# TTP zinc-finger mutant versus wild-type TTP proximity proteomes in human HEK293T cells

Tristetraprolin (TTP, ZFP36) binds AU-rich elements in target mRNAs through its tandem zinc fingers and recruits deadenylation and decapping machinery. Wild-type TTP and an RNA-binding-deficient zinc-finger mutant were each fused to APEX2 and induced with doxycycline in HEK293T cells, and their biotinylated neighbours were captured with streptavidin and compared.

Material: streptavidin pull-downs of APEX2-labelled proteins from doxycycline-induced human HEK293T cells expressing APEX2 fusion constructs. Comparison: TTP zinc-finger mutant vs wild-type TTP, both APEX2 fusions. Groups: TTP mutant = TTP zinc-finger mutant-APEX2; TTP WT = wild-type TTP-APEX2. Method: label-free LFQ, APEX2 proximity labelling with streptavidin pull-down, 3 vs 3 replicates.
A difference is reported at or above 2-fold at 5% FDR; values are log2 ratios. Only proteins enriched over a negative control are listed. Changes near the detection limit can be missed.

Of 2694 proteins tested, 14 were higher and 80 lower in “TTP mutant” than in “TTP WT”.

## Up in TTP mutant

| gene name | name | log2 ratio | same direction in |
| --- | --- | --- | --- |
| EWSR1 | RNA-binding protein EWS | +2.9 | 3/3 |
| NCOR2 | Nuclear receptor corepressor 2 | +2.4 | 3/3 |
| MSL1 | Male-specific lethal 1 homolog | +1.6 | 3/3 |
| BBX | HMG box transcription factor BBX | +1.6 | 3/3 |
| MED1 | Mediator of RNA polymerase II transcription subunit 1 | +1.6 | 3/3 |
| FOXK1 | Forkhead box protein K1 | +1.5 | 3/3 |
| TAF15 | TATA-binding protein-associated factor 2N | +1.4 | 3/3 |
| ZBTB10 | Zinc finger and BTB domain-containing protein 10 | +1.2 | 3/3 |
| WRNIP1 | ATPase WRNIP1 | +1.2 | 3/3 |
| OTUD5 | OTU domain-containing protein 5 | +1.1 | 3/3 |
| APIP | Methylthioribulose-1-phosphate dehydratase | +1.1 | 3/3 |
| ZNF703 | Zinc finger protein 703 | +1.1 | 3/3 |
| PCYT1A | Choline-phosphate cytidylyltransferase A | +1.1 | 3/3 |
| PRR12 | Proline-rich protein 12 | +1.1 | 3/3 |

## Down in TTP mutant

| symbol | description | log2 ratio | same direction in |
| --- | --- | --- | --- |
| RBMS1 | RNA-binding motif, single-stranded-interacting protein 1 | -4.2 | 3/3 |
| MEX3A | RNA-binding protein MEX3A | -3.7 | 3/3 |
| LSM14B | Protein LSM14 homolog B | -3.2 | 3/3 |
| MSI1 | RNA-binding protein Musashi homolog 1 | -3.0 | 3/3 |
| MOV10 | Helicase MOV-10 | -2.9 | 3/3 |
| LSM14A | Protein LSM14 homolog A | -2.8 | 3/3 |
| DZIP3 | E3 ubiquitin-protein ligase DZIP3 | -2.7 | 3/3 |
| PUM2 | Pumilio homolog 2 | -2.5 | 3/3 |
| EIF4ENIF1 | Eukaryotic translation initiation factor 4E transporter | -2.4 | 3/3 |
| RBM38/RBM24 | RNA-binding protein 38 | -2.4 | 3/3 |
| MSI2 | RNA-binding protein Musashi homolog 2 | -2.4 | 3/3 |
| AGO2 | Protein argonaute-2 | -2.2 | 3/3 |
| DCP1B | mRNA-decapping enzyme 1B | -2.2 | 3/3 |
| PATL1 | Protein PAT1 homolog 1 | -2.2 | 3/3 |
| TIAL1 | Nucleolysin TIAR | -2.2 | 3/3 |
| FUBP3 | Far upstream element-binding protein 3 | -2.2 | 3/3 |
| CNOT4 | CCR4-NOT transcription complex subunit 4 | -2.1 | 3/3 |
| CNOT2 | CCR4-NOT transcription complex subunit 2 | -2.1 | 3/3 |
| EDC3 | Enhancer of mRNA-decapping protein 3 | -2.1 | 3/3 |
| PUM1 | Pumilio homolog 1 | -2.1 | 3/3 |
| IGF2BP2 | Insulin-like growth factor 2 mRNA-binding protein 2 | -2.0 | 3/3 |
| MCRIP2 | MAPK regulated corepressor interacting protein 2 | -2.0 | 2/2 |
| GPBP1 | Vasculin | -2.0 | 3/3 |
| TOP3B | DNA topoisomerase 3-beta-1 | -2.0 | 3/3 |
| DDX6 | Probable ATP-dependent RNA helicase DDX6 | -2.0 | 3/3 |
| CNOT3 | CCR4-NOT transcription complex subunit 3 | -1.9 | 3/3 |
| RC3H2 | Roquin-2 | -1.9 | 3/3 |
| CNOT9 | CCR4-NOT transcription complex subunit 9 | -1.9 | 3/3 |
| HELZ | Probable helicase with zinc finger domain | -1.9 | 3/3 |
| YTHDF3 | YTH domain-containing family protein 3 | -1.8 | 3/3 |
| CNOT8 | CCR4-NOT transcription complex subunit 8 | -1.8 | 2/2 |
| CASC3 | Protein CASC3 | -1.8 | 3/3 |
| EDC4 | Enhancer of mRNA-decapping protein 4 | -1.7 | 3/3 |
| DCP1A | mRNA-decapping enzyme 1A | -1.7 | 3/3 |
| YTHDF1 | YTH domain-containing family protein 1 | -1.7 | 3/3 |
| DCP2 | m7GpppN-mRNA hydrolase | -1.7 | 3/3 |
| YTHDF2 | YTH domain-containing family protein 2 | -1.7 | 3/3 |
| PABPC1/PABPC3 | Polyadenylate-binding protein 1 | -1.7 | 3/3 |
| CNOT1 | CCR4-NOT transcription complex subunit 1 | -1.7 | 3/3 |
| UBAP2L | Ubiquitin-associated protein 2-like | -1.6 | 3/3 |
| RC3H1 | Roquin-1 | -1.6 | 3/3 |
| SMG7 | Nonsense-mediated mRNA decay factor SMG7 | -1.6 | 3/3 |
| R3HDM1 | R3H domain-containing protein 1 | -1.6 | 3/3 |
| AGO3 | Protein argonaute-3 | -1.6 | 2/2 |
| ATXN2 | Ataxin-2 | -1.6 | 3/3 |
| PABPC4 | Polyadenylate-binding protein 4 | -1.6 | 3/3 |
| CNOT10 | CCR4-NOT transcription complex subunit 10 | -1.6 | 3/3 |
| CNOT11 | CCR4-NOT transcription complex subunit 11 | -1.6 | 3/3 |
| ATXN2L | Ataxin-2-like protein | -1.5 | 3/3 |
| CDC23 | Cell division cycle protein 23 homolog | -1.5 | 3/3 |
| TNRC6A | Trinucleotide repeat-containing gene 6A protein | -1.5 | 3/3 |
| NUFIP2 | FMR1-interacting protein NUFIP2 | -1.5 | 3/3 |
| CAPRIN1 | Caprin-1 | -1.5 | 3/3 |
| IGF2BP1 | Insulin-like growth factor 2 mRNA-binding protein 1 | -1.5 | 3/3 |
| CSDE1 | Cold shock domain-containing protein E1 | -1.4 | 3/3 |
| FAM98A | Protein FAM98A | -1.4 | 3/3 |
| XRN1 | 5'-3' exoribonuclease 1 | -1.4 | 3/3 |
| MKRN2 | E3 ubiquitin-protein ligase makorin-2 | -1.4 | 3/3 |
| YBX1 | Y-box-binding protein 1 | -1.4 | 3/3 |
| SAMD4B | Protein Smaug homolog 2 | -1.3 | 3/3 |
| GIGYF2 | GRB10-interacting GYF protein 2 | -1.3 | 3/3 |
| TNRC6C | Trinucleotide repeat-containing gene 6C protein | -1.3 | 3/3 |
| R3HDM2 | R3H domain-containing protein 2 | -1.3 | 3/3 |
| EIF4G1 | Eukaryotic translation initiation factor 4 gamma 1 | -1.2 | 3/3 |
| SYNCRIP | Heterogeneous nuclear ribonucleoprotein Q | -1.2 | 3/3 |
| CNBP | CCHC-type zinc finger nucleic acid binding protein | -1.2 | 3/3 |
| VPS37C | Vacuolar protein sorting-associated protein 37C | -1.2 | 3/3 |
| MARF1 | Meiosis regulator and mRNA stability factor 1 | -1.2 | 3/3 |
| UBAP2 | Ubiquitin-associated protein 2 | -1.2 | 3/3 |
| TNRC6B | Trinucleotide repeat-containing gene 6B protein | -1.2 | 3/3 |
| IGF2BP3 | Insulin-like growth factor 2 mRNA-binding protein 3 | -1.2 | 3/3 |
| SMG1 | Serine/threonine-protein kinase SMG1 | -1.1 | 3/3 |
| TIA1 | Cytotoxic granule associated RNA binding protein TIA1 | -1.1 | 2/2 |
| ZC3H7B | Zinc finger CCCH domain-containing protein 7B | -1.1 | 3/3 |
| EIF4A2 | Eukaryotic initiation factor 4A-II | -1.1 | 3/3 |
| ACAP2 | Arf-GAP with coiled-coil, ANK repeat and PH domain-containing protein 2 | -1.1 | 3/3 |
| EIF4B | Eukaryotic translation initiation factor 4B | -1.1 | 3/3 |
| PTK2 | Focal adhesion kinase 1 | -1.0 | 3/3 |
| NFX1 | Transcriptional repressor NF-X1 | -1.0 | 3/3 |
| FXR1 | RNA-binding protein FXR1 | -1.0 | 3/3 |

The mutant is much less close to cytoplasmic mRNA decay and repression factors such as RBMS1, MEX3A, LSM14A/B, DDX6, PATL1, AGO2 and several CCR4-NOT subunits, suggesting that many of these contacts depend on TTP being bound to RNA. Proteins higher with the mutant are mostly nuclear, such as EWSR1, NCOR2, MED1 and TAF15.